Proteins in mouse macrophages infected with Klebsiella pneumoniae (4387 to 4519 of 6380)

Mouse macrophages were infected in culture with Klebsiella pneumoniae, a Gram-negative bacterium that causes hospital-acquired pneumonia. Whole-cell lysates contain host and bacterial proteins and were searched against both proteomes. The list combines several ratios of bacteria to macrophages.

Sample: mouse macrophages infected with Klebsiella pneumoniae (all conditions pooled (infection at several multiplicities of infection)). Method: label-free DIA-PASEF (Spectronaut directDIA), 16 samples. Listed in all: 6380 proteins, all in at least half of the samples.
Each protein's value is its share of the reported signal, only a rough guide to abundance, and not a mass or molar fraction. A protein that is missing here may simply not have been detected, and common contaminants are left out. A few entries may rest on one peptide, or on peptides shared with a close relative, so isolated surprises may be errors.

Lkaaear1 (Protein LKAAEAR1): 13 ppm, detected in 15 of 16; Dicer1 (Endoribonuclease Dicer): 13 ppm; Sf3b4 (Splicing factor 3B subunit 4): 13 ppm; Nsl1 (Kinetochore-associated protein NSL1 homolog): 13 ppm; Actr8 (Actin-related protein 8): 13 ppm; Clcn6 (H(+)/Cl(-) exchange transporter 6): 13 ppm; Zfc3h1 (Zinc finger, C3H1-type containing): 13 ppm; Hs2st1 (Heparan sulfate 2-O-sulfotransferase 1): 12 ppm; Mblac1 (Metallo-beta-lactamase domain-containing protein 1): 12 ppm; Parl (Presenilin-associated rhomboid-like protein, mitochondrial): 12 ppm, detected in 15 of 16; Card19 (Caspase recruitment domain-containing protein 19): 12 ppm; galU (UTP--glucose-1-phosphate uridylyltransferase) from Klebsiella pneumoniae: 12 ppm; Mfsd10 (Major facilitator superfamily domain-containing protein 10): 12 ppm, detected in 15 of 16; Mkln1 (Muskelin): 12 ppm; Ak4 (Adenylate kinase 4, mitochondrial): 12 ppm; Dennd1a (DENN domain-containing protein 1A): 12 ppm; Frmd8 (FERM domain-containing protein 8): 12 ppm; Eef1akmt2 (EEF1A lysine methyltransferase 2): 12 ppm; Rnf214 (RING finger protein 214): 12 ppm; Exoc6b (Exocyst complex component 6B): 12 ppm; Tmem168 (Transmembrane protein 168): 12 ppm; Kif15 (Kinesin-like protein KIF15): 12 ppm; Ncor2 (Nuclear receptor co-repressor 2): 12 ppm; Cenpb (Major centromere autoantigen B): 12 ppm; Isca2 (Iron-sulfur cluster assembly 2 homolog, mitochondrial): 12 ppm; Galc (Galactocerebrosidase): 12 ppm; Yipf5 (Protein YIPF5): 12 ppm.
Plcl2 (Inactive phospholipase C-like protein 2): 12 ppm; Tomm6 (Mitochondrial import receptor subunit TOM6 homolog): 12 ppm; Med22 (Mediator of RNA polymerase II transcription subunit 22): 12 ppm; Cks1b (Cyclin-dependent kinases regulatory subunit 1): 12 ppm; Tex30 (Testis-expressed protein 30): 12 ppm; Lmf1 (Lipase maturation factor 1): 12 ppm; Dnajc21 (DnaJ homolog subfamily C member 21): 12 ppm; Tmem63a (Mechanosensitive cation channel TMEM63A): 12 ppm; Cox15 (Heme A synthase COX15): 12 ppm; Srrm1 (Serine/arginine repetitive matrix protein 1): 12 ppm; Herc1 (HECT-type E3 ubiquitin transferase): 12 ppm; Chrac1 (Chromatin accessibility complex protein 1): 12 ppm; Fam117b (Protein FAM117B): 12 ppm; Rcl1 (RNA 3'-terminal phosphate cyclase-like protein): 12 ppm; Brap (BRCA1-associated protein): 12 ppm; Ttc9c (Tetratricopeptide repeat protein 9C): 12 ppm; Zfp384 (Zinc finger protein 384): 12 ppm; Iqsec1 (IQ motif and SEC7 domain-containing protein 1): 12 ppm; Map4k5 (Mitogen-activated protein kinase kinase kinase kinase 5): 12 ppm; Mgat2 (Alpha-1,6-mannosyl-glycoprotein 2-beta-N-acetylglucosaminyltransferase): 12 ppm; Malt1 (Mucosa-associated lymphoid tissue lymphoma translocation protein 1 homolog): 12 ppm; tufA (Elongation factor Tu) from Klebsiella pneumoniae: 12 ppm; L2hgdh (L-2-hydroxyglutarate dehydrogenase, mitochondrial): 12 ppm; Arl14ep (ARL14 effector protein): 12 ppm; Avl9 (Late secretory pathway protein AVL9 homolog): 12 ppm, detected in 15 of 16; Crk (Adapter molecule crk): 12 ppm; Gpatch1 (G patch domain-containing protein 1): 12 ppm.
Dna2 (DNA replication ATP-dependent helicase/nuclease DNA2): 12 ppm; Zfpl1 (Zinc finger protein-like 1): 12 ppm; Cdv3 (Protein CDV3): 12 ppm; Gorasp1 (Golgi reassembly-stacking protein 1): 12 ppm; Spc24 (Kinetochore protein Spc24): 12 ppm; Cwc22 (Pre-mRNA-splicing factor CWC22 homolog): 12 ppm; Tgm2 (Protein-glutamine gamma-glutamyltransferase 2): 12 ppm; Pars2 (Probable proline--tRNA ligase, mitochondrial): 12 ppm; Dnttip1 (Deoxynucleotidyltransferase terminal-interacting protein 1): 12 ppm; Cnp (2',3'-cyclic-nucleotide 3'-phosphodiesterase): 12 ppm; Hsdl2 (Hydroxysteroid dehydrogenase-like protein 2): 12 ppm; Erc1 (ELKS/Rab6-interacting/CAST family member 1): 12 ppm; Cdc27 (Cell division cycle protein 27 homolog): 12 ppm; Sash1 (SAM and SH3 domain-containing protein 1): 12 ppm; Arfrp1 (ADP-ribosylation factor-related protein 1): 12 ppm; Ndufaf3 (NADH dehydrogenase [ubiquinone] 1 alpha subcomplex assembly factor 3): 12 ppm; Dhx8 (ATP-dependent RNA helicase DHX8): 12 ppm; Mtch1 (Mitochondrial carrier homolog 1): 12 ppm; Nfam1 (NFAT activation molecule 1): 12 ppm; Ppp4r3b (Serine/threonine-protein phosphatase 4 regulatory subunit 3B): 12 ppm; Chmp2b (Charged multivesicular body protein 2b): 12 ppm; Nfkbib (NF-kappa-B inhibitor beta): 12 ppm, detected in 14 of 16; Kctd12b (Potassium channel tetramerisation domain containing 12b): 12 ppm; Arhgap21 (Rho GTPase-activating protein 21): 12 ppm; Wdr76 (WD repeat-containing protein 76): 12 ppm; Tpst2 (Protein-tyrosine sulfotransferase 2): 12 ppm, detected in 15 of 16; Pnpla7 (Patatin-like phospholipase domain-containing protein 7): 12 ppm.
Ifi204 (Interferon-activable protein 204): 12 ppm; Hddc3 (Guanosine-3',5'-bis(diphosphate) 3'-pyrophosphohydrolase MESH1): 12 ppm; Ears2 (Nondiscriminating glutamyl-tRNA synthetase EARS2, mitochondrial): 12 ppm; Rgs14 (Regulator of G-protein signaling 14): 12 ppm; Cenpf (Centromere protein F): 12 ppm; Pmf1 (Polyamine-modulated factor 1): 12 ppm; Itgav (Integrin alpha-V): 12 ppm; Spin1 (Spindlin-1): 12 ppm; Tnfaip2 (Tumor necrosis factor alpha-induced protein 2): 12 ppm; Fli1 (Friend leukemia integration 1 transcription factor): 12 ppm; Myh15 (Myosin, heavy chain 15): 12 ppm, detected in 14 of 16; Poglut2 (Protein O-glucosyltransferase 2): 12 ppm; Rnf130 (E3 ubiquitin-protein ligase RNF130): 12 ppm; Fez2 (Fasciculation and elongation protein zeta-2): 12 ppm; Plk2 (Serine/threonine-protein kinase PLK2): 12 ppm; Eci2 (Enoyl-CoA delta isomerase 2): 12 ppm; Smarca2 (SWI/SNF-related matrix-associated actin-dependent regulator of chromatin subfamily A member 2): 12 ppm; Fastkd2 (FAST kinase domain-containing protein 2, mitochondrial): 12 ppm; Arap3 (Arf-GAP with Rho-GAP domain, ANK repeat and PH domain-containing protein 3): 12 ppm; Cox7a2l (Cytochrome c oxidase subunit 7A2-like, mitochondrial): 12 ppm; Ssh3 (Protein phosphatase Slingshot homolog 3): 12 ppm, detected in 14 of 16; Hmmr (Hyaluronan mediated motility receptor): 12 ppm; Trip11 (Thyroid hormone receptor interactor 11): 12 ppm; Tmem126a (Transmembrane protein 126A): 12 ppm; Ube2z (Ubiquitin-conjugating enzyme E2 Z): 12 ppm; Mmp12 (Macrophage metalloelastase): 12 ppm; Fem1b (Protein fem-1 homolog B): 12 ppm.
Vars2 (Valine--tRNA ligase, mitochondrial): 12 ppm; Znf668 (Zinc finger protein 668): 12 ppm; Ankrd13a (Ankyrin repeat domain-containing protein 13A): 12 ppm; Atrip (ATR-interacting protein): 12 ppm; Fbxl8 (F-box/LRR-repeat protein 8): 12 ppm; Dync2i2 (Cytoplasmic dynein 2 intermediate chain 2): 12 ppm; Spc25 (Kinetochore protein Spc25): 12 ppm; Vps37b (Vacuolar protein sorting-associated protein 37B): 12 ppm; Cct6b (T-complex protein 1 subunit zeta-2): 12 ppm; Med11 (Mediator of RNA polymerase II transcription subunit 11): 12 ppm; Rps6ka5 (Ribosomal protein S6 kinase alpha-5): 12 ppm; Zc3h13 (Zinc finger CCCH domain-containing protein 13): 12 ppm; Elp6 (Elongator complex protein 6): 12 ppm; Ctc1 (CST complex subunit CTC1): 12 ppm; Mtor (Serine/threonine-protein kinase mTOR): 12 ppm; Daxx (Death domain-associated protein 6): 12 ppm; Uba7 (Ubiquitin-like modifier-activating enzyme 7): 12 ppm; groES (Co-chaperonin GroES) from Klebsiella pneumoniae: 12 ppm; Anks1a (Ankyrin repeat and SAM domain-containing protein 1A): 12 ppm; Mgat5 (Alpha-1,6-mannosylglycoprotein 6-beta-N-acetylglucosaminyltransferase A): 12 ppm; Stard7 (StAR-related lipid transfer protein 7, mitochondrial): 12 ppm; Glmn (Glomulin): 12 ppm; Adamts16 (A disintegrin and metalloproteinase with thrombospondin motifs 16): 12 ppm; Uevld (Ubiquitin-conjugating enzyme E2 variant 3): 12 ppm; Aida (Axin interactor, dorsalization-associated protein): 12 ppm.